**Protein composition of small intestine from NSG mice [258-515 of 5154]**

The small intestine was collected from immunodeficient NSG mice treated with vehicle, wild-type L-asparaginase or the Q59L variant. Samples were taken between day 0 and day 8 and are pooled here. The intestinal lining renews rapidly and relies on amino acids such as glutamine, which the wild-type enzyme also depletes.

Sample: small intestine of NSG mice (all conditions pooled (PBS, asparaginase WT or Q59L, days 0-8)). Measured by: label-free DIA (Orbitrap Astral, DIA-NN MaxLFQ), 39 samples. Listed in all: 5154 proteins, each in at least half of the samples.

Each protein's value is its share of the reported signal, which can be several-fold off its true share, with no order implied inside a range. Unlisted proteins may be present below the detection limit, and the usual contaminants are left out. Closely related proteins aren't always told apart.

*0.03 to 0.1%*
- Abcd3 – ATP-binding cassette sub-family D member 3 [P55096]
- Acaa2 – 3-ketoacyl-CoA thiolase, mitochondrial [Q8BWT1]
- Acadvl – Very long-chain specific acyl-CoA dehydrogenase, mitochondrial [P50544]
- Acat1 – Acetyl-CoA acetyltransferase, mitochondrial [Q8QZT1]
- Aco1 – Cytoplasmic aconitate hydratase [P28271]
- Acox1 – Peroxisomal acyl-coenzyme A oxidase 1 [Q9R0H0]
- Acp6 – Lysophosphatidic acid phosphatase type 6 [Q8BP40]
- Acsl5 – Long-chain-fatty-acid--CoA ligase 5 [Q8JZR0]
- Actr1a – Alpha-centractin [P61164]
- Actr2 – Actin-related protein 2 [P61161]
- Acy1 – Aminoacylase-1 [Q99JW2]
- Adh1 – Alcohol dehydrogenase 1 [P00329]
- Ahcy – Adenosylhomocysteinase [P50247]
- Ak2 – Adenylate kinase 2, mitochondrial [Q9WTP6]
- Akr1b7 – Aldo-keto reductase family 1 member B7 [P21300]
- Akr1c13 – Aldo-keto reductase family 1 member C13 [Q8VC28]
- Alb – Albumin [P07724]
- Anp32e – Acidic leucine-rich nuclear phosphoprotein 32 family member E [P97822]
- Anxa13 – Annexin A13 [Q99JG3]
- Anxa6 – Annexin A6 [P14824]
- Aoc1 – Diamine oxidase [copper-containing] [Q8JZQ5]
- Arhgdia – Rho GDP-dissociation inhibitor 1 [Q99PT1]
- Arl1 – ADP-ribosylation factor-like protein 1 [P61211]
- Arpc1b – Actin-related protein 2/3 complex subunit 1B [Q9WV32]
- Arpc5 – Actin-related protein 2/3 complex subunit 5 [Q9CPW4]
- Atic – Bifunctional purine biosynthesis protein ATIC [Q9CWJ9]
- Atp5f1d – ATP synthase F(1) complex subunit delta, mitochondrial [Q9D3D9]
- Atp5me – ATP synthase F(0) complex subunit e, mitochondrial [Q06185]
- Atp5mf – ATP synthase F(0) complex subunit f, mitochondrial [P56135]
- Atp5mg – ATP synthase F(0) complex subunit g, mitochondrial [Q9CPQ8]
- Atp5pb – ATP synthase peripheral stalk subunit b, mitochondrial [Q9CQQ7]
- Atp5po – ATP synthase peripheral stalk subunit OSCP, mitochondrial [Q9DB20]
- C4b – Complement C4-B [P01029]
- Calu – Calumenin [O35887]
- Cap1 – Adenylyl cyclase-associated protein 1 [P40124]
- Capza2 – F-actin-capping protein subunit alpha-2 [P47754]
- Cav1 – Caveolin-1 [P49817]
- Cavin1 – Caveolae-associated protein 1 [O54724]
- Cavin2 – Caveolae-associated protein 2 [Q63918]
- Cbr1 – Carbonyl reductase [NADPH] 1 [P48758]
- Cbx1 – Chromobox protein homolog 1 [P83917]
- Cbx3 – Chromobox protein homolog 3 [P23198]
- Cct2 – T-complex protein 1 subunit beta [P80314]
- Cct3 – T-complex protein 1 subunit gamma [P80318]
- Cct4 – T-complex protein 1 subunit delta [P80315]
- Cdc42 – Cell division control protein 42 homolog [P60766]
- Cdh1 – Cadherin-1 [P09803]
- Ces2e – Pyrethroid hydrolase Ces2e [Q8BK48]
- Cfl1 – Cofilin-1 [P18760]
- Ckmt1 – Creatine kinase U-type, mitochondrial [P30275]
- Cldn3 – Claudin-3 [Q9Z0G9]
- Clic1 – Chloride intracellular channel protein 1 [Q9Z1Q5]
- Cltb – Clathrin light chain B [Q6IRU5]
- Cltc – Clathrin heavy chain 1 [Q68FD5]
- Cmpk2 – UMP-CMP kinase 2, mitochondrial [Q3U5Q7]
- Col1a1 – Collagen alpha-1(I) chain [P11087]
- Col1a2 – Collagen alpha-2(I) chain [Q01149]
- Comt – Catechol O-methyltransferase [O88587]
- Copa – Coatomer subunit alpha [Q8CIE6]
- Copb1 – Coatomer subunit beta [Q9JIF7]
- Cope – Coatomer subunit epsilon [O89079]
- Coro1c – Coronin-1C [Q9WUM4]
- Cox5a – Cytochrome c oxidase subunit 5A, mitochondrial [P12787]
- Cpt2 – Carnitine O-palmitoyltransferase 2, mitochondrial [P52825]
- Cryl1 – Lambda-crystallin homolog [Q99KP3]
- Ctnna1 – Catenin alpha-1 [P26231]
- Ctnnd1 – Catenin delta-1 [P30999]
- Cyb5a – Cytochrome b5 [P56395]
- Dbi – Acyl-CoA-binding protein [P31786]
- Dcn – Decorin [P28654]
- Ddx3y – ATP-dependent RNA helicase DDX3Y [Q62095]
- Ddx5 – Probable ATP-dependent RNA helicase DDX5 [Q61656]
- Decr1 – 2,4-dienoyl-CoA reductase [(3E)-enoyl-CoA-producing], mitochondrial [Q9CQ62]
- Dlat – Dihydrolipoyllysine-residue acetyltransferase component of pyruvate dehydrogenase complex, mitochondrial [Q8BMF4]
- Dnaja2 – DnaJ homolog subfamily A member 2 [Q9QYJ0]
- Echs1 – Enoyl-CoA hydratase, mitochondrial [Q8BH95]
- Eef1b – Elongation factor 1-beta [O70251]
- Eef1g – Elongation factor 1-gamma [Q9D8N0]
- Eef2 – Elongation factor 2 [P58252]
- Efhd2 – EF-hand domain-containing protein D2 [Q9D8Y0]
- Eif2s1 – Eukaryotic translation initiation factor 2 subunit 1 [Q6ZWX6]
- Eif2s2 – Eukaryotic translation initiation factor 2 subunit 2 [Q99L45]
- Eif3i – Eukaryotic translation initiation factor 3 subunit I [Q9QZD9]
- Eif4a2 – Eukaryotic initiation factor 4A-II [P10630]
- Eif4e – Eukaryotic translation initiation factor 4E [P63073]
- Eif4h – Eukaryotic translation initiation factor 4H [Q9WUK2]
- Eif5 – Eukaryotic translation initiation factor 5 [P59325]
- Eif5a – Eukaryotic translation initiation factor 5A-1 [P63242]
- Eif6 – Eukaryotic translation initiation factor 6 [O55135]
- Elavl1 – ELAV-like protein 1 [P70372]
- Enpep – Glutamyl aminopeptidase [P16406]
- Erlin2 – Erlin-2 [Q8BFZ9]
- Erp44 – Endoplasmic reticulum resident protein 44 [Q9D1Q6]
- Etfa – Electron transfer flavoprotein subunit alpha, mitochondrial [Q99LC5]
- Etfb – Electron transfer flavoprotein subunit beta [Q9DCW4]
- Evpl – Envoplakin [Q9D952]
- Fabp1 – Fatty acid-binding protein, liver [P12710]
- Fabp4 – Fatty acid-binding protein, adipocyte [P04117]
- Farsa – Phenylalanine--tRNA ligase alpha subunit [Q8C0C7]
- Fbl – rRNA 2'-O-methyltransferase fibrillarin [P35550]
- Fbp2 – Fructose-1,6-bisphosphatase isozyme 2 [P70695]
- Fkbp4 – Peptidyl-prolyl cis-trans isomerase FKBP4 [P30416]
- Flnb – Filamin-B [Q80X90]
- Flnc – Filamin-C [Q8VHX6]
- Fus – RNA-binding protein FUS [P56959]
- G3bp1 – Ras GTPase-activating protein-binding protein 1 [P97855]
- Galm – Galactose mutarotase [Q8K157]
- Gda – Guanine deaminase [Q9R111]
- Glrx3 – Glutaredoxin-3 [Q9CQM9]
- Gna11 – Guanine nucleotide-binding protein subunit alpha-11 [P21278]
- Gna13 – Guanine nucleotide-binding protein subunit alpha-13 [P27601]
- Gpd1 – Glycerol-3-phosphate dehydrogenase [NAD(+)], cytoplasmic [P13707]
- Gsn – Gelsolin [P13020]
- Gsta1 – Glutathione S-transferase A1 [P13745]
- Gstm1 – Glutathione S-transferase Mu 1 [P10649]
- Gstp1 – Glutathione S-transferase P 1 [P19157]
- H2-Q10 – H-2 class I histocompatibility antigen, Q10 alpha chain [P01898]
- Hdgf – Hepatoma-derived growth factor [P51859]
- Hint1 – Adenosine 5'-monophosphoramidase HINT1 [P70349]
- Hnrnpc – Heterogeneous nuclear ribonucleoproteins C1/C2 [Q9Z204]
- Hnrnpf – Heterogeneous nuclear ribonucleoprotein F [Q9Z2X1]
- Hnrnph1 – Heterogeneous nuclear ribonucleoprotein H [O35737]
- Hnrnpm – Heterogeneous nuclear ribonucleoprotein M [Q9D0E1]
- Hnrnpu – Heterogeneous nuclear ribonucleoprotein U [Q8VEK3]
- Hnrnpul2 – Heterogeneous nuclear ribonucleoprotein U-like protein 2 [Q00PI9]
- Hpx – Hemopexin [Q91X72]
- Hspa4 – Heat shock 70 kDa protein 4 [Q61316]
- Hyou1 – Hypoxia up-regulated protein 1 [Q9JKR6]
- Idh3b – Isocitrate dehydrogenase [NAD] subunit, mitochondrial [Q91VA7]
- Immt – MICOS complex subunit Mic60 [Q8CAQ8]
- Impa1 – Inositol monophosphatase 1 [O55023]
- Khsrp – Far upstream element-binding protein 2 [Q3U0V1]
- Klc4 – Kinesin light chain 4 [Q9DBS5]
- Krt7 – Keratin, type II cytoskeletal 7 [Q9DCV7]
- Lad1 – Ladinin-1 [P57016]
- Lap3 – Cytosol aminopeptidase [Q9CPY7]
- Lcp1 – Plastin-2 [Q61233]
- Lmo7 – LIM domain only 7 [E9PYF4]
- Lrrc59 – Leucine-rich repeat-containing protein 59 [Q922Q8]
- Macroh2a1 – Core histone macro-H2A.1 [Q9QZQ8]
- Maob – Amine oxidase [flavin-containing] B [Q8BW75]
- Map4 – Microtubule-associated protein 4 [P27546]
- Marcks – Myristoylated alanine-rich C-kinase substrate [P26645]
- Misp – Mitotic interactor and substrate of PLK1 [Q9D279]
- Mlec – Malectin [Q6ZQI3]
- Mtarc2 – Mitochondrial amidoxime reducing component 2 [Q922Q1]
- Muc13 – Mucin-13 [P19467]
- Mvp – Major vault protein [Q9EQK5]
- Myh14 – Myosin-14 [Q6URW6]
- Myl12b – Myosin regulatory light chain 12B [Q3THE2]
- Naca – Nascent polypeptide-associated complex subunit alpha, muscle-specific form [P70670]
- Nampt – Nicotinamide phosphoribosyltransferase [Q99KQ4]
- Nans – N-acetylneuraminate-9-phosphate synthase [Q99J77]
- Ndufa10 – NADH dehydrogenase [ubiquinone] 1 alpha subcomplex subunit 10, mitochondrial [Q99LC3]
- Ndufa13 – NADH dehydrogenase [ubiquinone] 1 alpha subcomplex subunit 13 [Q9ERS2]
- Ndufa4 – Cytochrome c oxidase subunit NDUFA4 [Q62425]
- Ndufa8 – NADH dehydrogenase [ubiquinone] 1 alpha subcomplex subunit 8 [Q9DCJ5]
- Ndufb10 – NADH dehydrogenase [ubiquinone] 1 beta subcomplex subunit 10 [Q9DCS9]
- Ndufb8 – NADH dehydrogenase [ubiquinone] 1 beta subcomplex subunit 8, mitochondrial [Q9D6J5]
- Ndufs8 – NADH dehydrogenase [ubiquinone] iron-sulfur protein 8, mitochondrial [Q8K3J1]
- Ndufv1 – NADH dehydrogenase [ubiquinone] flavoprotein 1, mitochondrial [Q91YT0]
- Ndufv2 – NADH dehydrogenase [ubiquinone] flavoprotein 2, mitochondrial [Q9D6J6]
- Nherf1 – Na(+)/H(+) exchange regulatory cofactor NHE-RF1 [P70441]
- Nono – Non-POU domain-containing octamer-binding protein [Q99K48]
- Npepps – Puromycin-sensitive aminopeptidase [Q11011]
- Nt5c – 5'(3')-deoxyribonucleotidase, cytosolic type [Q9JM14]
- Nudc – Nuclear migration protein nudC [O35685]
- Oat – Ornithine aminotransferase, mitochondrial [P29758]
- Ogdh – 2-oxoglutarate dehydrogenase complex component E1 [Q60597]
- Pafah1b2 – Platelet-activating factor acetylhydrolase IB subunit alpha2 [Q61206]
- Papss1 – Bifunctional 3'-phosphoadenosine 5'-phosphosulfate synthase 1 [Q60967]
- Pcbp1 – Poly(rC)-binding protein 1 [P60335]
- Pdhb – Pyruvate dehydrogenase E1 component subunit beta, mitochondrial [Q9D051]
- Pdlim1 – PDZ and LIM domain protein 1 [O70400]
- Pdlim5 – PDZ and LIM domain protein 5 [Q8CI51]
- Pdzk1 – Na(+)/H(+) exchange regulatory cofactor NHE-RF3 [Q9JIL4]
- Pebp1 – Phosphatidylethanolamine-binding protein 1 [P70296]
- Pgls – 6-phosphogluconolactonase [Q9CQ60]
- Plcb3 – 1-phosphatidylinositol 4,5-bisphosphate phosphodiesterase beta-3 [P51432]
- Plec – Plectin [Q9QXS1]
- Plgrkt – Plasminogen receptor (KT) [Q9D3P8]
- Ppib – Peptidyl-prolyl cis-trans isomerase B [P24369]
- Ppid – Peptidyl-prolyl cis-trans isomerase D [Q9CR16]
- Ppp2r1a – Serine/threonine-protein phosphatase 2A 65 kDa regulatory subunit A alpha isoform [Q76MZ3]
- Prdx1 – Peroxiredoxin-1 [P35700]
- Prkcsh – Glucosidase 2 subunit beta [O08795]
- Psma1 – Proteasome subunit alpha type-1 [Q9R1P4]
- Psma5 – Proteasome subunit alpha type-5 [Q9Z2U1]
- Psma6 – Proteasome subunit alpha type-6 [Q9QUM9]
- Psmb10 – Proteasome subunit beta type-10 [O35955]
- Psmb4 – Proteasome subunit beta type-4 [P99026]
- Psmc3 – 26S proteasome regulatory subunit 6A [O88685]
- Psmd2 – 26S proteasome non-ATPase regulatory subunit 2 [Q8VDM4]
- Ptbp1 – Polypyrimidine tract-binding protein 1 [P17225]
- Pygb – Glycogen phosphorylase, brain form [Q8CI94]
- Qdpr – Dihydropteridine reductase [Q8BVI4]
- Rab11b – Ras-related protein Rab-11B [P46638]
- Rad23b – UV excision repair protein RAD23 homolog B [P54728]
- Ran – GTP-binding nuclear protein Ran [P62827]
- Rbm3 – RNA-binding protein 3 [O89086]
- Rnpep – Aminopeptidase B [Q8VCT3]
- Rnps1 – RNA-binding protein with serine-rich domain 1 [Q99M28]
- Rpl10a – Large ribosomal subunit protein uL1 [P53026]
- Rpl18 – Large ribosomal subunit protein eL18 [P35980]
- Rpl23a – Large ribosomal subunit protein uL23 [P62751]
- Rpl27 – Large ribosomal subunit protein eL27 [P61358]
- Rpl36 – Large ribosomal subunit protein eL36 [P47964]
- Rpl7 – Large ribosomal subunit protein uL30 [P14148]
- Rpl7a – Large ribosomal subunit protein eL8 [P12970]
- Rpn1 – Dolichyl-diphosphooligosaccharide--protein glycosyltransferase subunit 1 [Q91YQ5]
- Rpn2 – Dolichyl-diphosphooligosaccharide--protein glycosyltransferase subunit 2 [Q9DBG6]
- Rps27l – Small ribosomal subunit protein eS27-like [Q6ZWY3]
- Rps4x – Small ribosomal subunit protein eS4 [P62702]
- Rrbp1 – Ribosome-binding protein 1 [Q99PL5]
- Rsu1 – Ras suppressor protein 1 [Q01730]
- Sars1 – Serine--tRNA ligase, cytoplasmic [P26638]
- Sec61b – Protein transport protein Sec61 subunit beta [Q9CQS8]
- Septin11 – Septin-11 [Q8C1B7]
- Serpinb6 – Serpin B6 [Q60854]
- Sh3bgrl – Adapter Sh3bgrl [Q9JJU8]
- Slc25a3 – Solute carrier family 25 member 3 [Q8VEM8]
- Slc25a4 – ADP/ATP translocase 1 [P48962]
- Slc3a2 – Amino acid transporter heavy chain SLC3A2 [P10852]
- Slc51b – Organic solute transporter subunit beta [Q80WK2]
- Snd1 – Staphylococcal nuclease domain-containing protein 1 [Q78PY7]
- Snrpd1 – Small nuclear ribonucleoprotein Sm D1 [P62315]
- Snrpd2 – Small nuclear ribonucleoprotein Sm D2 [P62317]
- Sod1 – Superoxide dismutase [Cu-Zn] [P08228]
- Sod2 – Superoxide dismutase [Mn], mitochondrial [P09671]
- Sord – Sorbitol dehydrogenase [Q64442]
- Ssb – Lupus La protein homolog [P32067]
- Ssr1 – Translocon-associated protein subunit alpha [Q9CY50]
- St13 – Hsc70-interacting protein [Q99L47]
- Sub1 – Activated RNA polymerase II transcriptional coactivator p15 [P11031]
- Sult1b1 – Sulfotransferase 1B1 [Q9QWG7]
- Sult1d1 – Sulfotransferase 1 family member D1 [Q3UZZ6]
- Synm – Synemin [Q70IV5]
- Tgm2 – Protein-glutamine gamma-glutamyltransferase 2 [P21981]
- Thrap3 – Thyroid hormone receptor-associated protein 3 [Q569Z6]
- Tln1 – Talin-1 [P26039]
- Tsn – Translin [Q62348]
- Tspan8 – Tetraspanin-8 [Q8R3G9]
- Twf1 – Twinfilin-1 [Q91YR1]
- Txndc5 – Thioredoxin domain-containing protein 5 [Q91W90]
- Uba1 – Ubiquitin-like modifier-activating enzyme 1 [Q02053]
- Ube2i – SUMO-conjugating enzyme UBC9 [P63280]
- Ube2v2 – Ubiquitin-conjugating enzyme E2 variant 2 [Q9D2M8]
- Ugdh – UDP-glucose 6-dehydrogenase [O70475]
- Uqcr10 – Cytochrome b-c1 complex subunit 9 [Q8R1I1]
- Uqcrb – Cytochrome b-c1 complex subunit 7 [Q9D855]
- Uqcrc1 – Cytochrome b-c1 complex subunit 1, mitochondrial [Q9CZ13]
- Uqcrfs1 – Cytochrome b-c1 complex subunit Rieske, mitochondrial [Q9CR68]
- Usp13 – Ubiquitin carboxyl-terminal hydrolase 13 [Q5BKP2]
- Usp5 – Ubiquitin carboxyl-terminal hydrolase 5 [P56399]
- Vat1 – Synaptic vesicle membrane protein VAT-1 homolog [Q62465]
- Xpnpep1 – Xaa-Pro aminopeptidase 1 [Q6P1B1]
- Ywhah – 14-3-3 protein eta [P68510]
- Ywhaq – 14-3-3 protein theta [P68254]